Stromal cell derived factor 4 (SDF4) in Sus scrofa [A0A286ZU24]

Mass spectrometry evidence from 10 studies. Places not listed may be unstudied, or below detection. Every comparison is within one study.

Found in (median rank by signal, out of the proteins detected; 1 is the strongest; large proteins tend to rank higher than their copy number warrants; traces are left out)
anterior pituitary cells	#250 of 6400 (1 study)
cerebrospinal fluid	#200 of 740 (1 study)
cecum	#760 of 3500 (1 study)
pancreatic ductal organoids	#1700 of 8300 (1 study)
duodenum	#1100 of 3500 (1 study)
stomach fundus	#980 of 2400 (1 study)
sperm	#830 of 1700 (1 study)
proximal colon	#1200 of 3500 (1 study)
distal colon	#1200 of 3200 (1 study)
stomach pylorus	#1200 of 3000 (1 study)
sperm	#1000 of 1800 (1 study)
granulosa cells	#1600 of 3700 (2 studies, 1500 to 1700)
ileum	#1600 of 3300 (1 study)
jejunum	#1900 of 3500 (1 study)
endometrium	#2500 of 5100 (1 study)

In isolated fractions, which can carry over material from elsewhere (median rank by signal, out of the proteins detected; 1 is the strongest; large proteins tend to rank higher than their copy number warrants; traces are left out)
seminal plasma, extracellular vesicles	#82 of 1200 (1 study)